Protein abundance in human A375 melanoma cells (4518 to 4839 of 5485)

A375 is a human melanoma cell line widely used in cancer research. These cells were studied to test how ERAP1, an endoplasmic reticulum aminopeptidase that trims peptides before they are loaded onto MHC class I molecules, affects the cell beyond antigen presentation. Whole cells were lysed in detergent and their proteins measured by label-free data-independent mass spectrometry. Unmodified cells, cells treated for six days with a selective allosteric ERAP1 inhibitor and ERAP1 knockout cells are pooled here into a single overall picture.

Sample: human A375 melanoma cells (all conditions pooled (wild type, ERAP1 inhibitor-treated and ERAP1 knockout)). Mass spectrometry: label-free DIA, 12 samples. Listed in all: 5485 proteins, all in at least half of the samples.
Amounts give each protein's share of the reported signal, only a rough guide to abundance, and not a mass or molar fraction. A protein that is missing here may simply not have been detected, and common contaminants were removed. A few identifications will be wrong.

gene	protein id	protein	abundance (ppm)	seen in
WDFY1	Q8IWB7	WD repeat and FYVE domain-containing protein 1	8.7	12/12
CRELD1	Q96HD1	Protein disulfide isomerase CRELD1	8.7	12/12
MAEA	Q7L5Y9	E3 ubiquitin-protein transferase MAEA	8.7	12/12
AKAP17A	Q02040	A-kinase anchor protein 17A	8.7	11/12
CASP6	P55212	Caspase-6	8.7	12/12
L3HYPDH	Q96EM0	Trans-3-hydroxy-L-proline dehydratase	8.7	11/12
PTPN14	Q15678	Tyrosine-protein phosphatase non-receptor type 14	8.7	11/12
EPB41L1	Q9H4G0	Band 4.1-like protein 1	8.7	12/12
PTEN	P60484	Phosphatidylinositol 3,4,5-trisphosphate 3-phosphatase and dual-specificity protein phosphatase PTEN	8.7	11/12
GPCPD1	Q9NPB8	Glycerophosphocholine phosphodiesterase GPCPD1	8.7	9/12
DECR2	Q9NUI1	Peroxisomal 2,4-dienoyl-CoA reductase [(3E)-enoyl-CoA-producing]	8.7	12/12
INPP1	P49441	Inositol polyphosphate 1-phosphatase	8.6	9/12
HDHD2	Q9H0R4	Haloacid dehalogenase-like hydrolase domain-containing protein 2	8.6	12/12
GPN3	Q9UHW5	GPN-loop GTPase 3	8.6	11/12
GOLGA1	Q92805	Golgin subfamily A member 1	8.6	9/12
CASK	O14936	Peripheral plasma membrane protein CASK	8.6	11/12
TAF6	P49848	Transcription initiation factor TFIID subunit 6	8.6	10/12
WDR44	Q5JSH3	WD repeat-containing protein 44	8.6	12/12
VPS37B	Q9H9H4	Vacuolar protein sorting-associated protein 37B	8.6	12/12
PRMT7	Q9NVM4	Protein arginine N-methyltransferase 7	8.6	11/12
COL18A1	P39060	Collagen alpha-1(XVIII) chain	8.6	12/12
LNPK	Q9C0E8	Endoplasmic reticulum junction formation protein lunapark	8.5	11/12
BNIP1	Q12981	Vesicle transport protein SEC20	8.5	12/12
ACSF2	Q96CM8	Medium-chain acyl-CoA ligase ACSF2, mitochondrial	8.5	12/12
KIF3A	Q9Y496	Kinesin-like protein KIF3A	8.5	12/12
ATR	Q13535	Serine/threonine-protein kinase ATR	8.5	10/12
PMS2	P54278	Mismatch repair endonuclease PMS2	8.5	11/12
WDHD1	O75717	WD repeat and HMG-box DNA-binding protein 1	8.5	11/12
ARL2BP	Q9Y2Y0	ADP-ribosylation factor-like protein 2-binding protein	8.5	10/12
LDB1	Q86U70	LIM domain-binding protein 1	8.4	11/12
HSPG2	P98160	Basement membrane-specific heparan sulfate proteoglycan core protein	8.4	12/12
RBM15B	Q8NDT2	Putative RNA-binding protein 15B	8.4	11/12
ORC3	Q9UBD5	Origin recognition complex subunit 3	8.4	11/12
UNG	P13051	Uracil-DNA glycosylase	8.4	8/12
PCIF1	Q9H4Z3	mRNA (2'-O-methyladenosine-N(6)-)-methyltransferase	8.4	12/12
CTU2	Q2VPK5	Cytoplasmic tRNA 2-thiolation protein 2	8.4	10/12
NCKIPSD	Q9NZQ3	NCK-interacting protein with SH3 domain	8.4	11/12
PARS2	Q7L3T8	Probable proline--tRNA ligase, mitochondrial	8.4	10/12
GTF2H2	Q13888	General transcription factor IIH subunit 2	8.4	10/12
LAD1	O00515	Ladinin-1	8.4	11/12
GALT	P07902	Galactose-1-phosphate uridylyltransferase	8.4	12/12
ASAP1	Q9ULH1	Arf-GAP with SH3 domain, ANK repeat and PH domain-containing protein 1	8.3	12/12
EPHA3	P29320	Ephrin type-A receptor 3	8.3	12/12
ARFRP1	Q13795	ADP-ribosylation factor-related protein 1	8.3	12/12
UGGT2	Q9NYU1	UDP-glucose:glycoprotein glucosyltransferase 2	8.3	12/12
CLCC1	Q96S66	Chloride channel CLIC-like protein 1	8.3	12/12
MED14	O60244	Mediator of RNA polymerase II transcription subunit 14	8.3	11/12
VAV2	P52735	Guanine nucleotide exchange factor VAV2	8.3	11/12
TWNK	Q96RR1	Twinkle mtDNA helicase	8.3	11/12
SMAP1	Q8IYB5	Stromal membrane-associated protein 1	8.3	12/12
LPGAT1	Q92604	Acyl-CoA:lysophosphatidylglycerol acyltransferase 1	8.3	10/12
ASCC1	Q8N9N2	Activating signal cointegrator 1 complex subunit 1	8.3	10/12
MAPK9	P45984	Mitogen-activated protein kinase 9	8.2	11/12
WDR54	Q9H977	WD repeat-containing protein 54	8.2	12/12
IMPACT	Q9P2X3	Protein IMPACT	8.2	9/12
OARD1	Q9Y530	ADP-ribose glycohydrolase OARD1	8.2	10/12
SMIM12	Q96EX1	Small integral membrane protein 12	8.2	11/12
SLC23A2	Q9UGH3	Solute carrier family 23 member 2	8.2	9/12
XPA	P23025	DNA repair protein complementing XP-A cells	8.2	9/12
COMMD7	Q86VX2	COMM domain-containing protein 7	8.2	9/12
TTYH3	Q9C0H2	Protein tweety homolog 3	8.2	10/12
PYROXD1	Q8WU10	Pyridine nucleotide-disulfide oxidoreductase domain-containing protein 1	8.2	11/12
SURF1	Q15526	Surfeit locus protein 1	8.2	12/12
PIAS1	O75925	E3 SUMO-protein ligase PIAS1	8.1	8/12
HELZ	P42694	Probable helicase with zinc finger domain	8.1	12/12
GNL3L	Q9NVN8	Guanine nucleotide-binding protein-like 3-like protein	8.1	11/12
XPO6	Q96QU8	Exportin-6	8.1	12/12
SYNE3	Q6ZMZ3	Nesprin-3	8.1	12/12
TMEM209	Q96SK2	Transmembrane protein 209	8.1	11/12
KIF14	Q15058	Kinesin-like protein KIF14	8.1	12/12
TMEM68	Q96MH6	DGAT1/2-independent enzyme synthesizing storage lipids	8.1	12/12
SENP1	Q9P0U3	Sentrin-specific protease 1	8.1	11/12
CLASRP	Q8N2M8	CLK4-associating serine/arginine rich protein	8.1	8/12
KBTBD4	Q9NVX7	Kelch repeat and BTB domain-containing protein 4	8.1	10/12
IFIT2	P09913	Interferon-induced protein with tetratricopeptide repeats 2	8.1	11/12
ATP6V1D	Q9Y5K8	V-type proton ATPase subunit D	8	12/12
FAM210B	Q96KR6	Protein FAM210B, mitochondrial	8	11/12
ZC2HC1A	Q96GY0	Zinc finger C2HC domain-containing protein 1A	8	10/12
ABHD17C	Q6PCB6	Alpha/beta hydrolase domain-containing protein 17C	8	12/12
GID8	Q9NWU2	Glucose-induced degradation protein 8 homolog	8	11/12
MON1B	Q7L1V2	Vacuolar fusion protein MON1 homolog B	8	10/12
ARMC9	Q7Z3E5	LisH domain-containing protein ARMC9	8	12/12
MTHFSD	Q2M296	Methenyltetrahydrofolate synthase domain-containing protein	8	11/12
MTFP1	Q9UDX5	Mitochondrial fission process protein 1	8	12/12
PTP4A2	Q12974	Protein tyrosine phosphatase type IVA 2	8	10/12
SHOC2	Q9UQ13	Leucine-rich repeat protein SHOC-2	8	10/12
NAA35	Q5VZE5	N-alpha-acetyltransferase 35, NatC auxiliary subunit	8	12/12
SPC24	Q8NBT2	Kinetochore protein Spc24	8	8/12
CIT	O14578	Citron Rho-interacting kinase	8	11/12
RALB	P11234	Ras-related protein Ral-B	8	8/12
NSMCE4A	Q9NXX6	Non-structural maintenance of chromosomes element 4 homolog A	8	12/12
TYW3	Q6IPR3	tRNA wybutosine-synthesizing protein 3 homolog	8	12/12
PTER	Q96BW5	N-acetyltaurine hydrolase	8	12/12
ACAD10	Q6JQN1	Acyl-CoA dehydrogenase family member 10	7.9	6/12
EPM2AIP1	Q7L775	EPM2A-interacting protein 1	7.9	10/12
PPP6R2	O75170	Serine/threonine-protein phosphatase 6 regulatory subunit 2	7.9	10/12
FABP6	P51161	Gastrotropin	7.9	12/12
PHAF1	Q9BSU1	Phagosome assembly factor 1	7.9	10/12
AURKAIP1	Q9NWT8	Small ribosomal subunit protein mS38	7.9	10/12
RAPH1	Q70E73	Ras-associated and pleckstrin homology domains-containing protein 1	7.9	11/12
VIPAS39	Q9H9C1	Spermatogenesis-defective protein 39 homolog	7.9	10/12
VPS50	Q96JG6	Syndetin	7.9	11/12
DIS3L2	Q8IYB7	DIS3-like exonuclease 2	7.9	11/12
DHX35	Q9H5Z1	Probable ATP-dependent RNA helicase DHX35	7.9	11/12
FST	P19883	Follistatin	7.9	10/12
RLIG1	Q8N999	RNA ligase 1	7.9	11/12
CTSK	P43235	Cathepsin K	7.9	12/12
RAF1	P04049	RAF proto-oncogene serine/threonine-protein kinase	7.9	12/12
TRAPPC1	Q9Y5R8	Trafficking protein particle complex subunit 1	7.9	12/12
COMMD9	Q9P000	COMM domain-containing protein 9	7.9	10/12
METTL16	Q86W50	RNA N(6)-adenosine-methyltransferase METTL16	7.9	10/12
SCRN3	Q0VDG4	Secernin-3	7.8	9/12
CNOT8	Q9UFF9	CCR4-NOT transcription complex subunit 8	7.8	8/12
PTPRA	P18433	Receptor-type tyrosine-protein phosphatase alpha	7.8	11/12
CREBBP	Q92793	CREB-binding protein	7.8	9/12
CCNL1	Q9UK58	Cyclin-L1	7.8	11/12
ALG10	Q5BKT4	Dol-P-Glc:Glc(2)Man(9)GlcNAc(2)-PP-Dol alpha-1,2-glucosyltransferase	7.8	11/12
BIRC2	Q13490	Baculoviral IAP repeat-containing protein 2	7.8	11/12
MTCL2	O94964	Microtubule cross-linking factor 2	7.8	12/12
ZC3H7B	Q9UGR2	Zinc finger CCCH domain-containing protein 7B	7.8	9/12
HAUS8	Q9BT25	HAUS augmin-like complex subunit 8	7.8	12/12
SLBP	Q14493	Histone RNA hairpin-binding protein	7.8	11/12
SLC38A1	Q9H2H9	Sodium-coupled neutral amino acid symporter 1	7.8	11/12
RELCH	Q9P260	RAB11-binding protein RELCH	7.8	11/12
TOPBP1	Q92547	DNA topoisomerase 2-binding protein 1	7.8	7/12
KIF21A	Q7Z4S6	Kinesin-like protein KIF21A	7.8	11/12
SUPT7L	O94864	STAGA complex 65 subunit gamma	7.7	10/12
FAM120B	Q96EK7	Constitutive coactivator of peroxisome proliferator-activated receptor gamma	7.7	12/12
RAD54L2	Q9Y4B4	Helicase ARIP4	7.7	11/12
PJA2	O43164	E3 ubiquitin-protein ligase Praja-2	7.7	11/12
PACS1	Q6VY07	Phosphofurin acidic cluster sorting protein 1	7.7	11/12
INTS8	Q75QN2	Integrator complex subunit 8	7.7	11/12
TRIM32	Q13049	E3 ubiquitin-protein ligase TRIM32	7.7	12/12
GLMN	Q92990	Glomulin	7.7	11/12
ING1	Q9UK53	Inhibitor of growth protein 1	7.7	9/12
STRBP	Q96SI9	Spermatid perinuclear RNA-binding protein	7.7	11/12
TRAPPC4	Q9Y296	Trafficking protein particle complex subunit 4	7.7	12/12
NAXD	Q8IW45	ATP-dependent (S)-NAD(P)H-hydrate dehydratase	7.7	11/12
C17orf75	Q9HAS0	Protein Njmu-R1	7.7	10/12
DSCC1	Q9BVC3	Sister chromatid cohesion protein DCC1	7.7	10/12
NSUN6	Q8TEA1	tRNA (cytosine(72)-C(5))-methyltransferase NSUN6	7.6	12/12
SGF29	Q96ES7	SAGA-associated factor 29	7.6	10/12
POP4	O95707	Ribonuclease P protein subunit p29	7.6	11/12
FIBP	O43427	Acidic fibroblast growth factor intracellular-binding protein	7.6	10/12
LGMN	Q99538	Legumain	7.6	11/12
PIP5K1A	Q99755	Phosphatidylinositol 4-phosphate 5-kinase type-1 alpha	7.6	11/12
ANKZF1	Q9H8Y5	tRNA endonuclease ANKZF1	7.5	12/12
POLG	P54098	DNA polymerase subunit gamma-1	7.5	12/12
RRAS2	P62070	Ras-related protein R-Ras2	7.5	12/12
ELP4	Q96EB1	Elongator complex protein 4	7.5	9/12
AFG2B	Q9BVQ7	ATPase family gene 2 protein homolog B	7.5	11/12
RB1CC1	Q8TDY2	RB1-inducible coiled-coil protein 1	7.5	11/12
UPF3B	Q9BZI7	Regulator of nonsense transcripts 3B	7.5	11/12
CENPC	Q03188	Centromere protein C	7.5	10/12
FABP7	O15540	Fatty acid-binding protein, brain	7.5	9/12
ERCC1	P07992	DNA excision repair protein ERCC-1	7.5	7/12
ZNF148	Q9UQR1	Zinc finger protein 148	7.5	12/12
MEA1	Q16626	Male-enhanced antigen 1	7.5	8/12
DVL2	O14641	Segment polarity protein dishevelled homolog DVL-2	7.4	12/12
ORMDL3	Q8N138	ORM1-like protein 3	7.4	8/12
ARMH3	Q5T2E6	Armadillo-like helical domain-containing protein 3	7.4	11/12
WDR73	Q6P4I2	Integrator complex assembly factor WDR73	7.4	8/12
DSN1	Q9H410	Kinetochore-associated protein DSN1 homolog	7.4	12/12
ACOT6	Q3I5F7	Acyl-coenzyme A thioesterase 6	7.4	12/12
NUDT12	Q9BQG2	NAD-capped RNA hydrolase NUDT12	7.4	11/12
MCU	Q8NE86	Calcium uniporter protein, mitochondrial	7.4	11/12
ZFAND5	O76080	AN1-type zinc finger protein 5	7.4	11/12
RASA3	Q14644	Ras GTPase-activating protein 3	7.4	11/12
DNM3	Q9UQ16	Dynamin-3	7.4	10/12
EYA3	Q99504	Protein phosphatase EYA3	7.4	12/12
INTS15	Q96N11	Integrator complex subunit 15	7.4	12/12
PTDSS2	Q9BVG9	Phosphatidylserine synthase 2	7.3	9/12
TAP1	Q03518	Antigen peptide transporter 1	7.3	10/12
EHMT2	Q96KQ7	Histone-lysine N-methyltransferase EHMT2	7.3	9/12
GALNT1	Q10472	Polypeptide N-acetylgalactosaminyltransferase 1	7.3	10/12
MLYCD	O95822	Malonyl-CoA decarboxylase, mitochondrial	7.3	11/12
INPP5K	Q9BT40	Inositol polyphosphate 5-phosphatase K	7.3	12/12
SLC5A6	Q9Y289	Sodium-dependent multivitamin transporter	7.3	11/12
FRMD8	Q9BZ67	FERM domain-containing protein 8	7.2	9/12
NBAS	A2RRP1	NBAS subunit of NRZ tethering complex	7.2	10/12
DMXL2	Q8TDJ6	DmX-like protein 2	7.2	8/12
CYP27A1	Q02318	Sterol 26-hydroxylase, mitochondrial	7.2	11/12
SIRT6	Q8N6T7	NAD-dependent protein deacylase sirtuin-6	7.2	11/12
SMAD4	Q13485	Mothers against decapentaplegic homolog 4	7.2	12/12
TAF2	Q6P1X5	Transcription initiation factor TFIID subunit 2	7.2	12/12
CHD8	Q9HCK8	Chromodomain-helicase-DNA-binding protein 8	7.2	11/12
C18orf21	Q32NC0	UPF0711 protein C18orf21	7.2	10/12
ZNF776	Q68DI1	Zinc finger protein 776	7.2	7/12
CYP20A1	Q6UW02	Cytochrome P450 20A1	7.2	11/12
RBCK1	Q9BYM8	RanBP-type and C3HC4-type zinc finger-containing protein 1	7.2	12/12
P3H4	Q92791	Endoplasmic reticulum protein SC65	7.2	11/12
CUTC	Q9NTM9	Copper homeostasis protein cutC homolog	7.2	9/12
KLC4	Q9NSK0	Kinesin light chain 4	7.1	12/12
DUSP4	Q13115	Dual specificity protein phosphatase 4	7.1	10/12
RMND5A	Q9H871	E3 ubiquitin-protein transferase RMND5A	7.1	12/12
AKAP13	Q12802	A-kinase anchor protein 13	7.1	11/12
PARG	Q86W56	Poly(ADP-ribose) glycohydrolase	7.1	12/12
UHRF2	Q96PU4	E3 ubiquitin-protein ligase UHRF2	7.1	11/12
ZFC3H1	O60293	Zinc finger C3H1 domain-containing protein	7.1	11/12
FTH1	P02794	Ferritin heavy chain	7.1	7/12
TNC	P24821	Tenascin	7.1	12/12
NOMO2	Q5JPE7	BOS complex subunit NOMO2	7.1	11/12
NSD2	O96028	Histone-lysine N-methyltransferase NSD2	7.1	12/12
CEP41	Q9BYV8	Centrosomal protein of 41 kDa	7.1	11/12
APOBEC3D	Q96AK3	DNA dC->dU-editing enzyme APOBEC-3D	7.1	12/12
EOGT	Q5NDL2	EGF domain-specific O-linked N-acetylglucosamine transferase	7.1	11/12
ANGPT4	Q9Y264	Angiopoietin-4	7	7/12
TTC4	O95801	Tetratricopeptide repeat protein 4	7	11/12
MCFD2	Q8NI22	Multiple coagulation factor deficiency protein 2	7	6/12
ORC2	Q13416	Origin recognition complex subunit 2	7	12/12
SGTB	Q96EQ0	Small glutamine-rich tetratricopeptide repeat-containing protein beta	7	12/12
DEGS1	O15121	Sphingolipid delta(4)-desaturase DES1	7	11/12
TCIRG1	Q13488	V-type proton ATPase 116 kDa subunit a 3	7	11/12
ERCC4	Q92889	DNA repair endonuclease XPF	7	12/12
KANK2	Q63ZY3	KN motif and ankyrin repeat domain-containing protein 2	7	8/12
PCCB	P05166	Propionyl-CoA carboxylase beta chain, mitochondrial	7	12/12
SHROOM2	Q13796	Protein Shroom2	7	11/12
TRAF2	Q12933	TNF receptor-associated factor 2	7	10/12
MDC1	Q14676	Mediator of DNA damage checkpoint protein 1	7	12/12
INTS2	Q9H0H0	Integrator complex subunit 2	6.9	12/12
ABCC4	O15439	ATP-binding cassette sub-family C member 4	6.9	12/12
TAB3	Q8N5C8	TGF-beta-activated kinase 1 and MAP3K7-binding protein 3	6.9	8/12
PIK3R1	P27986	Phosphatidylinositol 3-kinase regulatory subunit alpha	6.9	10/12
DCBLD2	Q96PD2	Discoidin, CUB and LCCL domain-containing protein 2	6.9	11/12
KAT7	O95251	Histone acetyltransferase KAT7	6.9	9/12
COA1	Q9GZY4	Cytochrome c oxidase assembly factor 1 homolog	6.9	11/12
G6PC3	Q9BUM1	Glucose-6-phosphatase 3	6.9	7/12
DGAT1	O75907	Diacylglycerol O-acyltransferase 1	6.9	10/12
RNF220	Q5VTB9	E3 ubiquitin-protein ligase RNF220	6.9	12/12
PIKFYVE	Q9Y2I7	1-phosphatidylinositol 3-phosphate 5-kinase	6.9	10/12
KMT2A	Q03164	Histone-lysine N-methyltransferase 2A	6.9	10/12
E2F4	Q16254	Transcription factor E2F4	6.9	12/12
IL1RAP	Q9NPH3	Interleukin-1 receptor accessory protein	6.9	11/12
TBC1D17	Q9HA65	TBC1 domain family member 17	6.9	10/12
ERCC3	P19447	General transcription and DNA repair factor IIH helicase/translocase subunit XPB	6.9	11/12
SCML2	Q9UQR0	Sex comb on midleg-like protein 2	6.9	10/12
XIAP	P98170	E3 ubiquitin-protein ligase XIAP	6.9	12/12
SSH3	Q8TE77	Protein phosphatase Slingshot homolog 3	6.9	12/12
RBM5	P52756	RNA-binding protein 5	6.8	12/12
HSPA13	P48723	Heat shock 70 kDa protein 13	6.8	8/12
MYO1D	O94832	Unconventional myosin-Id	6.8	12/12
HAUS7	Q99871	HAUS augmin-like complex subunit 7	6.8	9/12
MARK3	P27448	MAP/microtubule affinity-regulating kinase 3	6.8	7/12
GOLGA5	Q8TBA6	Golgin subfamily A member 5	6.8	11/12
ZGPAT	Q8N5A5	Zinc finger CCCH-type with G patch domain-containing protein	6.8	12/12
MTG1	Q9BT17	Mitochondrial ribosome-associated GTPase 1	6.8	11/12
BAIAP2	Q9UQB8	BAR/IMD domain-containing adapter protein 2	6.8	10/12
NCAPD3	P42695	Condensin-2 complex subunit D3	6.8	10/12
RAB8B	Q92930	Ras-related protein Rab-8B	6.7	11/12
AHCYL2	Q96HN2	Adenosylhomocysteinase 3	6.7	10/12
COX19	Q49B96	Cytochrome c oxidase assembly protein COX19	6.7	8/12
MAPK8	P45983	Mitogen-activated protein kinase 8	6.7	11/12
RAP2C	Q9Y3L5	Ras-related protein Rap-2c	6.7	12/12
GON7	Q9BXV9	EKC/KEOPS complex subunit GON7	6.7	7/12
SMG7	Q92540	Nonsense-mediated mRNA decay factor SMG7	6.7	10/12
ZFAND6	Q6FIF0	AN1-type zinc finger protein 6	6.7	10/12
DAGLB	Q8NCG7	Diacylglycerol lipase-beta	6.7	12/12
ZFYVE16	Q7Z3T8	Zinc finger FYVE domain-containing protein 16	6.7	10/12
COMMD5	Q9GZQ3	COMM domain-containing protein 5	6.6	9/12
FAM241A	Q8N8J7	Uncharacterized protein FAM241A	6.6	11/12
CHCHD7	Q9BUK0	Coiled-coil-helix-coiled-coil-helix domain-containing protein 7	6.6	12/12
SDSL	Q96GA7	Serine dehydratase-like	6.6	11/12
HUS1	O60921	Checkpoint protein HUS1	6.6	11/12
ARHGEF11	O15085	Rho guanine nucleotide exchange factor 11	6.6	11/12
CEP131	Q9UPN4	Centrosomal protein of 131 kDa	6.6	8/12
GLE1	Q53GS7	mRNA export factor GLE1	6.6	12/12
ELFN2	Q5R3F8	Protein phosphatase 1 regulatory subunit 29	6.6	11/12
ATAD2	Q6PL18	ATPase family AAA domain-containing protein 2	6.6	6/12
CACUL1	Q86Y37	CDK2-associated and cullin domain-containing protein 1	6.6	8/12
BAZ1A	Q9NRL2	Bromodomain adjacent to zinc finger domain protein 1A	6.6	11/12
TCF25	Q9BQ70	Ribosome quality control complex subunit TCF25	6.5	12/12
ZNF217	O75362	Zinc finger protein 217	6.5	10/12
MED15	Q96RN5	Mediator of RNA polymerase II transcription subunit 15	6.5	9/12
CDK8	P49336	Cyclin-dependent kinase 8	6.5	10/12
EDEM3	Q9BZQ6	ER degradation-enhancing alpha-mannosidase-like protein 3	6.5	6/12
ALKBH8	Q96BT7	tRNA (carboxymethyluridine(34)-5-O)-methyltransferase ALKBH8	6.5	11/12
SNX30	Q5VWJ9	Sorting nexin-30	6.5	10/12
STEEP1	Q9H5V9	STING ER exit protein	6.5	6/12
CKB	P12277	Creatine kinase B-type	6.5	9/12
FOXJ3	Q9UPW0	Forkhead box protein J3	6.5	8/12
RNASEL	Q05823	2-5A-dependent ribonuclease	6.5	11/12
GLRX5	Q86SX6	Glutaredoxin-related protein 5, mitochondrial	6.5	8/12
MFN1	Q8IWA4	Mitofusin-1	6.5	11/12
HSPA2	P54652	Heat shock-related 70 kDa protein 2	6.5	12/12
SEMA4C	Q9C0C4	Semaphorin-4C	6.5	11/12
MAFG	O15525	Transcription factor MafG	6.4	11/12
POLA1	P09884	DNA polymerase alpha catalytic subunit	6.4	12/12
CAAP1	Q9H8G2	Caspase activity and apoptosis inhibitor 1	6.4	11/12
SPAST	Q9UBP0	Spastin	6.4	11/12
RPL26L1	Q9UNX3	Ribosomal protein uL24-like	6.4	7/12
SLC12A6	Q9UHW9	Solute carrier family 12 member 6	6.4	9/12
CTDP1	Q9Y5B0	RNA polymerase II subunit A C-terminal domain phosphatase	6.4	12/12
STIM1	Q13586	Stromal interaction molecule 1	6.4	11/12
GOPC	Q9HD26	Golgi-associated PDZ and coiled-coil motif-containing protein	6.4	12/12
PDLIM3	Q53GG5	PDZ and LIM domain protein 3	6.4	11/12
UPF2	Q9HAU5	Regulator of nonsense transcripts 2	6.4	11/12
IRF2	P14316	Interferon regulatory factor 2	6.4	9/12
B4GALT1	P15291	Beta-1,4-galactosyltransferase 1	6.4	10/12
CADM1	Q9BY67	Cell adhesion molecule 1	6.4	8/12
ARHGEF6	Q15052	Rho guanine nucleotide exchange factor 6	6.4	11/12
ZZEF1	O43149	Zinc finger ZZ-type and EF-hand domain-containing protein 1	6.4	11/12
TOR1B	O14657	Torsin-1B	6.4	11/12
ZNF729	A6NN14	Zinc finger protein 729	6.4	10/12
MAN2A1	Q16706	Alpha-mannosidase 2	6.3	10/12
GNPDA2	Q8TDQ7	Glucosamine-6-phosphate deaminase 2	6.3	12/12
WRAP53	Q9BUR4	Telomerase Cajal body protein 1	6.3	11/12
RNF25	Q96BH1	E3 ubiquitin-protein ligase RNF25	6.3	8/12
MAF1	Q9H063	Repressor of RNA polymerase III transcription MAF1 homolog	6.3	10/12
MLST8	Q9BVC4	Target of rapamycin complex subunit LST8	6.3	11/12
GEMIN8	Q9NWZ8	Gem-associated protein 8	6.3	8/12
APH1A	Q96BI3	Gamma-secretase subunit APH-1A	6.3	7/12
NDUFV3	P56181	NADH dehydrogenase [ubiquinone] flavoprotein 3, mitochondrial	6.3	8/12
SBF1	O95248	Myotubularin-related protein 5	6.3	10/12
KATNA1	O75449	Katanin p60 ATPase-containing subunit A1	6.3	12/12
NCOR1	O75376	Nuclear receptor corepressor 1	6.3	11/12
UXS1	Q8NBZ7	UDP-glucuronic acid decarboxylase 1	6.3	10/12
ABHD11	Q8NFV4	sn-1-specific diacylglycerol lipase ABHD11	6.3	8/12
STX18	Q9P2W9	Syntaxin-18	6.3	11/12
NAGLU	P54802	Alpha-N-acetylglucosaminidase	6.3	11/12
GINS3	Q9BRX5	DNA replication complex GINS protein PSF3	6.3	8/12
CRYBG1	Q9Y4K1	Beta/gamma crystallin domain-containing protein 1	6.3	12/12
MAP2K7	O14733	Dual specificity mitogen-activated protein kinase kinase 7	6.3	11/12